**VPS26A Uncharacterized protein in Gallus gallus [A0A1L1RM52]**

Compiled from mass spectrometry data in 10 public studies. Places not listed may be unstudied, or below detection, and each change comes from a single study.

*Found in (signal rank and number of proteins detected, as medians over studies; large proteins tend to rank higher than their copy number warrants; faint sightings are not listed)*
midbrain: rank 600 of 5800 (1 study)
liver: rank 740 of 5300 (1 study)
blood plasma: rank 280 of 660 (1 study)
bursa of Fabricius (Gallus gallus with Reticuloendotheliosis virus): rank 1100 of 5600 (1 study)
DT40 cells: rank 1100 of 5100 (2 studies, 870 to 1400)
chondrogenic micromass culture: rank 1400 of 5900 (1 study)
embryonic fibroblasts: rank 910 of 2300 (1 study)
breast muscle: rank 730 of 1300 (1 study)
brain: rank 1800 of 6300 (1 study)

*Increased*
day 15 vs day 1 of chondrogenic culture — chondrogenic micromass cultures from chicken embryonic limb bud chondroprogenitor cells — 2.4× (n=3)
day 6 vs day 1 of chondrogenic culture — chondrogenic micromass cultures from chicken embryonic limb bud chondroprogenitor cells — 1.7× (n=3)